== pnp (Polyribonucleotide nucleotidyltransferase) in Clostridioides difficile ==

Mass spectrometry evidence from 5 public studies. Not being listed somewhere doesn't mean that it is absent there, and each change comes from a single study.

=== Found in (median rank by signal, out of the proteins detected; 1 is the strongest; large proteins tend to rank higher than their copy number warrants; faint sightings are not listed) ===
• spores [#99 of 1100 (1 study)]
• cultured cells (Clostridioides difficile with Agathobacter rectalis) [#200 of 1700 (1 study)]
• cultured cells [#300 of 1600 (3 studies, 190 to 390)]

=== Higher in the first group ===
• co-culture with Agathobacter rectalis vs mono-culture [Clostridioides difficile 630 grown anaerobically in mGAM medium]: 2.2x (n=4)
• spores vs vegetative cells [spores of Clostridioides difficile 630 vs vegetative cells of Clostridioides difficile 630 grown in culture]: 2x (n=3)